**At4g10140 Transmembrane protein in Arabidopsis thaliana**

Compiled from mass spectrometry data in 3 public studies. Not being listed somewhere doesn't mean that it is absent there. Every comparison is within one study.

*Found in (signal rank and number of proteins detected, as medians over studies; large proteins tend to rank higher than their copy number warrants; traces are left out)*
- root: rank 3900 of 7800 (2 studies, 2600 to 5100)

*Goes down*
- imbibed (48 h) vs after-ripened seeds, monosomal fraction, in seeds of Arabidopsis thaliana accession Cvi-0: 9.1× (n=3)
- Cvi-0 vs Col-0, imbibed seeds, monosomal fraction, in seeds of Arabidopsis thaliana accession Cvi-0 vs seeds of Arabidopsis thaliana accession Col-0: 4.4× (n=3)
- Cvi-0 vs Col-0, imbibed seeds, polysomal fraction, in seeds of Arabidopsis thaliana accession Cvi-0 vs seeds of Arabidopsis thaliana accession Col-0: 3.3× (n=3)